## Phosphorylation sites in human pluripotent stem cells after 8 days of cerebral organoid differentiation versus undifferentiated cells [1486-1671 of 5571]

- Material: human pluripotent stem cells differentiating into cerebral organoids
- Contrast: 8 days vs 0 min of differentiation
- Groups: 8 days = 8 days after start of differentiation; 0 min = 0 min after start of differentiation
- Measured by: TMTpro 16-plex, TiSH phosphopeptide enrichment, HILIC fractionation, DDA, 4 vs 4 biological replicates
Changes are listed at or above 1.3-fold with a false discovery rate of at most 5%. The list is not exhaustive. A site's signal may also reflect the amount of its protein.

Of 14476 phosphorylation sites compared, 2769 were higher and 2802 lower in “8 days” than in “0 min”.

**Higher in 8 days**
Gene	Site	Protein id	Name	Fold	Consistent replicates
AMICA1	S265 and/or S269 and/or T270	E9PKK2	Junctional adhesion molecule-like	2.2×	3/3
TLK2	S73	Q86UE8	Serine/threonine-protein kinase tousled-like 2	2.2×	4/4
PAK2	S141	Q13177	Serine/threonine-protein kinase PAK 2	2.2×	4/4
DLG5	S264	Q8TDM6	Disks large homolog 5	2.2×	2/2
KIF21A	S853	Q7Z4S6	Kinesin-like protein KIF21A	2.2×	3/3
AKAP12	T1760	Q02952	A-kinase anchor protein 12	2.2×	2/2
MAP9	S79	Q49MG5	Microtubule-associated protein 9	2.2×	4/4
MAP2	S1640	P11137	Microtubule-associated protein 2	2.2×	3/3
LRATD2	T288	Q96KN1	Protein LRATD2	2.2×	3/3
ZCCHC8	T479	Q6NZY4	Zinc finger CCHC domain-containing protein 8	2.2×	2/2
SEPTIN9	S327	Q9UHD8	Septin-9	2.2×	4/4
BIVM-ERCC5	S788	A0A1W2PS85	DNA repair protein complementing XP-G cells	2.2×	2/2
CSDC2	S47	Q9Y534	Cold shock domain-containing protein C2	2.2×	4/4
ARHGAP32	S706	A7KAX9	Rho GTPase-activating protein 32	2.2×	4/4
MPRIP	S993	Q6WCQ1	Myosin phosphatase Rho-interacting protein	2.2×	3/3
ZNF768	S83	Q9H5H4	Zinc finger protein 768	2.2×	4/4
LARP7	S337	Q4G0J3	La-related protein 7	2.2×	2/2
MARCKS	S63	P29966	Myristoylated alanine-rich C-kinase substrate	2.2×	4/4
CTNND2	S1060	Q9UQB3	Catenin delta-2	2.2×	2/2
ADD1	S669	P35611	Alpha-adducin	2.2×	4/4
CIRBP	S152	Q14011	Cold-inducible RNA-binding protein	2.2×	2/2
PALLD	S1104	Q8WX93	Palladin	2.2×	4/4
FNDC3A	S202	Q9Y2H6	Fibronectin type-III domain-containing protein 3A	2.2×	4/4
PDLIM4	S112	P50479	PDZ and LIM domain protein 4	2.2×	4/4
CELSR3	S3175	Q9NYQ7	Cadherin EGF LAG seven-pass G-type receptor 3	2.1×	2/2
NAV1	S797	Q8NEY1	Neuron navigator 1	2.1×	4/4
NES	S1521	P48681	Nestin	2.1×	3/3
NLGN3	T795	Q9NZ94	Neuroligin-3	2.1×	3/3
ZNF446	S137	Q9NWS9	Zinc finger protein 446	2.1×	4/4
HNRNPA1	S199	P09651	Heterogeneous nuclear ribonucleoprotein A1	2.1×	4/4
HNRNPUL2	S161	Q1KMD3	Heterogeneous nuclear ribonucleoprotein U-like protein 2	2.1×	4/4
PPP1R9B	S100	Q96SB3	Neurabin-2	2.1×	4/4
PRRC2C	S924	Q9Y520	Protein PRRC2C	2.1×	3/3
PPIG	S533	Q13427	Peptidyl-prolyl cis-trans isomerase G	2.1×	4/4
GAB1	S389	Q13480	GRB2-associated-binding protein 1	2.1×	4/4
CTNNB1	T551	P35222	Catenin beta-1	2.1×	4/4
CTNNB1	S552	P35222	Catenin beta-1	2.1×	4/4
ZNF521	S605	Q96K83	Zinc finger protein 521	2.1×	4/4
DOCK7	S929	Q96N67	Dedicator of cytokinesis protein 7	2.1×	4/4
ZNF768	S125	Q9H5H4	Zinc finger protein 768	2.1×	4/4
MAP1B	S1260	P46821	Microtubule-associated protein 1B	2.1×	3/3
TMPO	T160	P42167	Lamina-associated polypeptide 2, isoforms beta/gamma	2.1×	4/4
EIF4G1	T1211	Q04637	Eukaryotic translation initiation factor 4 gamma 1	2.1×	4/4
BCL7A	S114	Q4VC05	B-cell CLL/lymphoma 7 protein family member A	2.1×	3/3
TTC28	S2398	Q96AY4	Tetratricopeptide repeat protein 28	2.1×	3/3
ARHGAP28	S636	Q9P2N2	Rho GTPase-activating protein 28	2.1×	2/2
KDM1B	S247	Q8NB78	Lysine-specific histone demethylase 1B	2.1×	4/4
CCDC88A	S1718	Q3V6T2	Girdin	2.1×	3/3
MAP1B	S1443	P46821	Microtubule-associated protein 1B	2.1×	4/4
SHROOM3	S910	Q8TF72	Protein Shroom3	2.1×	4/4
CLIP2	S18	Q9UDT6	CAP-Gly domain-containing linker protein 2	2.1×	4/4
DPYSL5	T514	Q9BPU6	Dihydropyrimidinase-related protein 5	2.1×	3/3
CAPZA1	S9	P52907	F-actin-capping protein subunit alpha-1	2.1×	3/3
SUGP2	S277	Q8IX01	SURP and G-patch domain-containing protein 2	2.1×	4/4
H3C15	S58	Q71DI3	Histone H3.2	2.1×	3/3
UVRAG	S509	Q9P2Y5	UV radiation resistance-associated gene protein	2.1×	4/4
SYNE2	S6361	Q8WXH0	Nesprin-2	2.1×	4/4
FAM110A	S78	Q9BQ89	Protein FAM110A	2.1×	2/2
NOVA1	S154	P51513	RNA-binding protein Nova-1	2.1×	4/4
HDGF	T200	P51858	Hepatoma-derived growth factor	2.1×	4/4
BNIP3	S125	F6RP06	BCL2/adenovirus E1B 19 kDa protein-interacting protein 3	2.1×	4/4
NES	S1030	P48681	Nestin	2.1×	2/2
XPR1	T690	Q9UBH6	Solute carrier family 53 member 1	2.1×	4/4
CIAPIN1	T136	Q6FI81	Anamorsin	2.1×	2/2
ADAM22	S834	Q9P0K1	Disintegrin and metalloproteinase domain-containing protein 22	2.1×	2/2
MARCKS	S118	P29966	Myristoylated alanine-rich C-kinase substrate	2.1×	3/3
GNG12	T5	Q9UBI6	Guanine nucleotide-binding protein G(I)/G(S)/G(O) subunit gamma-12	2.1×	2/2
AGAP1	S339	Q9UPQ3	Arf-GAP with GTPase, ANK repeat and PH domain-containing protein 1	2.1×	3/3
FZD3	S577	Q9NPG1	Frizzled-3	2.1×	3/3
LUZP1	S233	Q86V48	Leucine zipper protein 1	2.1×	3/3
PAK2	S132	Q13177	Serine/threonine-protein kinase PAK 2	2.1×	2/2
PRKAA2	S481	A0A087WXX9	5'-AMP-activated protein kinase catalytic subunit alpha-2	2.1×	4/4
PHF6	S199	Q8IWS0	PHD finger protein 6	2.1×	4/4
CETN2	S20	P41208	Centrin-2	2.1×	4/4
SLC26A2	S36	P50443	Sulfate transporter	2.1×	3/3
RALGPS2	S296	Q86X27	Ras-specific guanine nucleotide-releasing factor RalGPS2	2.1×	4/4
YAP1	S105	P46937	Transcriptional coactivator YAP1	2.1×	3/3
SF3B2	S344	Q13435	Splicing factor 3B subunit 2	2.1×	2/2
PPP1R12A	S527	O14974	Protein phosphatase 1 regulatory subunit 12A	2.1×	4/4
MYO5A	S600	Q9Y4I1	Unconventional myosin-Va	2.1×	3/3
LUZP1	S570	Q86V48	Leucine zipper protein 1	2.1×	3/3
CBARP	S528	Q8N350	Voltage-dependent calcium channel beta subunit-associated regulatory protein	2.1×	4/4
IQGAP2	S685	Q13576	Ras GTPase-activating-like protein IQGAP2	2.1×	4/4
C2CD5	S661	Q86YS7	C2 domain-containing protein 5	2.1×	2/2
BCLAF1	T355	Q9NYF8	Bcl-2-associated transcription factor 1	2.1×	3/3
FARP1	T24	Q9Y4F1	FERM, RhoGEF and pleckstrin domain-containing protein 1	2.1×	4/4
CFL1	S3	P23528	Cofilin-1	2.1×	4/4
EPB41L3	T462	Q9Y2J2	Band 4.1-like protein 3	2.1×	4/4
DTNB	S608	O60941	Dystrobrevin	2.1×	2/2
MAP1A	S1818	P78559	Microtubule-associated protein 1A	2.1×	4/4
ANKRD12	S1766	Q6UB98	Ankyrin repeat domain-containing protein 12	2.1×	2/2
MAP1B	T527	P46821	Microtubule-associated protein 1B	2.1×	4/4
SNIP1	S128	Q8TAD8	Smad nuclear-interacting protein 1	2.1×	4/4

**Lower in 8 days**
Gene name	Residue	Protein id	Protein name	Fold	Consistent replicates
MIS18BP1	T1087	Q6P0N0	Mis18-binding protein 1	1.9×	3/3
PPP1R1B	S46	Q9UD71	Protein phosphatase 1 regulatory subunit 1B	1.9×	4/4
DNTTIP2	S434	Q5QJE6	Deoxynucleotidyltransferase terminal-interacting protein 2	1.9×	3/3
ZNF483	S434	Q8TF39	Zinc finger protein 483	1.9×	4/4
LMO7	T1048	Q8WWI1	LIM domain only protein 7	1.9×	2/2
PHF20	S159	Q9BVI0	PHD finger protein 20	1.9×	3/3
AKAP1	S445	Q92667	A-kinase anchor protein 1, mitochondrial	1.9×	4/4
SALL4	S802	Q9UJQ4	Sal-like protein 4	1.9×	4/4
CARMIL1	S1151	Q5VZK9	F-actin-uncapping protein LRRC16A	1.9×	4/4
ZYX	S281	Q15942	Zyxin	1.9×	4/4
TCOF1	S1350	Q13428	Treacle protein	1.9×	4/4
TPX2	S125	Q9ULW0	Targeting protein for Xklp2	1.9×	2/2
MYCN	S355	P04198	N-myc proto-oncogene protein	1.9×	4/4
HCFC1	S2019	P51610	Host cell factor 1	1.9×	3/3
AFDN	T1458	P55196	Afadin	1.9×	2/2
KMT2B	T278	Q9UMN6	Histone-lysine N-methyltransferase 2B	1.9×	4/4
DNMT1	S154	P26358	DNA (cytosine-5)-methyltransferase 1	1.9×	4/4
MIS18BP1	S761	Q6P0N0	Mis18-binding protein 1	1.9×	4/4
CAP1	S34	Q01518	Adenylyl cyclase-associated protein 1	1.9×	4/4
CARMIL1	S1357	Q5VZK9	F-actin-uncapping protein LRRC16A	1.9×	2/2
CDC25A	S293	P30304	M-phase inducer phosphatase 1	1.9×	4/4
UHRF1	S91	Q96T88	E3 ubiquitin-protein ligase UHRF1	1.9×	2/2
PARD6B	S11	Q9BYG5	Partitioning defective 6 homolog beta	1.9×	2/2
GTF2E2	T19	P29084	Transcription initiation factor IIE subunit beta	1.9×	2/2
CSNK2B	S205	P67870	Casein kinase II subunit beta	1.9×	4/4
NUP50	S221	Q9UKX7	Nuclear pore complex protein Nup50	1.9×	4/4
L1RE1	T203	Q9UN81	LINE-1 retrotransposable element ORF1 protein	1.9×	4/4
MIA3	S186	Q5JRA6	Transport and Golgi organization protein 1 homolog	1.9×	2/2
ARFGEF3	S1741	Q5TH69	Brefeldin A-inhibited guanine nucleotide-exchange protein 3	1.9×	4/4
ZNF423	T1159	Q2M1K9	Zinc finger protein 423	1.9×	3/3
TTF2	S883	Q9UNY4	Transcription termination factor 2	1.9×	4/4
USP1	S327	O94782	Ubiquitin carboxyl-terminal hydrolase 1	1.9×	4/4
CARMIL2	S1423	Q6F5E8	Capping protein, Arp2/3 and myosin-I linker protein 2	1.9×	4/4
AP3D1	S829	O14617	AP-3 complex subunit delta-1	1.9×	4/4
MTCL1	S87	Q9Y4B5	Microtubule cross-linking factor 1	1.9×	4/4
HCFC1	S2020	P51610	Host cell factor 1	1.9×	2/2
LAMTOR1	S27	Q6IAA8	Ragulator complex protein LAMTOR1	1.9×	4/4
AP3D1	T826	O14617	AP-3 complex subunit delta-1	1.9×	2/2
TPR	T1677	P12270	Nucleoprotein TPR	1.9×	4/4
BUB1	S459	O43683	Mitotic checkpoint serine/threonine-protein kinase BUB1	1.9×	4/4
KIAA1143	S115	Q96AT1	Uncharacterized protein KIAA1143	1.9×	2/2
DTL	S655	Q9NZJ0	Denticleless protein homolog	1.9×	4/4
NUP88	S168	Q99567	Nuclear pore complex protein Nup88	1.9×	2/2
EFHD2	S11	Q96C19	EF-hand domain-containing protein D2	1.9×	3/3
ARHGEF5	S1126	Q12774	Rho guanine nucleotide exchange factor 5	1.9×	4/4
CHAF1A	S203	Q13111	Chromatin assembly factor 1 subunit A	1.9×	4/4
BICD1	S593	Q96G01	Protein bicaudal D homolog 1	1.9×	4/4
CCDC6	T115	Q16204	Coiled-coil domain-containing protein 6	1.9×	2/2
NOP58	S514	Q9Y2X3	Nucleolar protein 58	1.9×	4/4
EEF2	S279	P13639	Elongation factor 2	1.9×	4/4
CDCA7	S190	Q9BWT1	Cell division cycle-associated protein 7	1.9×	2/2
JMJD1C	S448	A0A1W2PNZ9	Probable JmjC domain-containing histone demethylation protein 2C	1.9×	2/2
TCOF1	S1257	Q13428	Treacle protein	1.9×	4/4
JMJD1C	S876	A0A1W2PNZ9	Probable JmjC domain-containing histone demethylation protein 2C	1.9×	4/4
MTCL1	S196	Q9Y4B5	Microtubule cross-linking factor 1	1.9×	4/4
SRSF7	S227	Q16629	Serine/arginine-rich splicing factor 7	1.9×	4/4
PCYT1B	S323	Q9Y5K3	Choline-phosphate cytidylyltransferase B	1.9×	3/3
ZNF48	S464	Q96MX3	Zinc finger protein 48	1.9×	4/4
PRRC2A	S1092	P48634	Protein PRRC2A	1.9×	2/2
NCL	T405	P19338	Nucleolin	1.9×	3/3
MRPS15	S244	P82914	Small ribosomal subunit protein uS15m	1.9×	4/4
PHACTR2	S237	O75167	Phosphatase and actin regulator	1.9×	2/2
GSE1	S857	Q14687	Genetic suppressor element 1	1.9×	4/4
ZNF687	S1106	Q8N1G0	Zinc finger protein 687	1.9×	4/4
ZMYND8	S406	Q9ULU4	MYND-type zinc finger-containing chromatin reader ZMYND8	1.9×	4/4
NOP58	S483	Q9Y2X3	Nucleolar protein 58	1.9×	3/3
CIC	S664	Q96RK0	Protein capicua homolog	1.9×	4/4
LARP4	S647	Q71RC2	La-related protein 4	1.9×	4/4
RIF1	S1688	Q5UIP0	Telomere-associated protein RIF1	1.9×	3/3
MKI67	S1983	P46013	Proliferation marker protein Ki-67	1.9×	4/4
CC2D1A	S455	Q6P1N0	Coiled-coil and C2 domain-containing protein 1A	1.9×	4/4
CHTF18	S225	Q8WVB6	Chromosome transmission fidelity protein 18 homolog	1.9×	4/4
FOXO1	S470	Q12778	Forkhead box protein O1	1.9×	4/4
SDAD1	S459	Q9NVU7	Protein SDA1 homolog	1.9×	4/4
SRRM2	S1866	Q9UQ35	Serine/arginine repetitive matrix protein 2	1.9×	2/2
FGD5	S703	Q6ZNL6	FYVE, RhoGEF and PH domain-containing protein 5	1.9×	4/4
PKMYT1	T455	Q99640	Membrane-associated tyrosine- and threonine-specific cdc2-inhibitory kinase	1.9×	4/4
CEP170B	S620	J3KQR7	Centrosomal protein of 170 kDa protein B	1.9×	4/4
MPHOSPH9	S937	Q99550	M-phase phosphoprotein 9	1.9×	4/4
MIS18BP1	S1116	Q6P0N0	Mis18-binding protein 1	1.9×	4/4
ZNF195	S489	O14628	Zinc finger protein 195	1.9×	2/2
RIF1	S2260	Q5UIP0	Telomere-associated protein RIF1	1.9×	3/3
NUP35	T106	Q8NFH5	Nucleoporin NUP35	1.9×	4/4
SMARCA4	T1384	P51532	SWI/SNF-related matrix-associated actin-dependent regulator of chromatin subfamily A member 4	1.9×	2/2
BPTF	S1131	Q12830	Nucleosome-remodeling factor subunit BPTF	1.9×	2/2
TOM1	S359	O60784	Target of Myb1 membrane trafficking protein	1.9×	3/3
PRR5	S11	P85299	Proline-rich protein 5	1.9×	2/2
SEMA6A	S796	Q9H2E6	Semaphorin-6A	1.9×	4/4
TJP2	S266	Q9UDY2	Tight junction protein 2	1.9×	4/4
MYSM1	S110	Q5VVJ2	Histone H2A deubiquitinase MYSM1	1.9×	4/4
NCOR2	S1971	Q9Y618	Nuclear receptor corepressor 2	1.9×	4/4
MAP7	S209	Q14244	Ensconsin	1.9×	4/4
FASN	S207	P49327	Fatty acid synthase	1.9×	4/4